Title: NCU04288 (Poly(A)+ RNA export protein), Neurospora crassa

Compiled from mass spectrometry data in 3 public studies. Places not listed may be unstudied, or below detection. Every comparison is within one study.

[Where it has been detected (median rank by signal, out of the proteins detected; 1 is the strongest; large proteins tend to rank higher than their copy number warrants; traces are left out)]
conidia	no. 690 of 3600 (1 study)
mycelium	no. 820 of 3600 (1 study)
cultured cells	no. 1100 of 3200 (2 studies, 870 to 1300)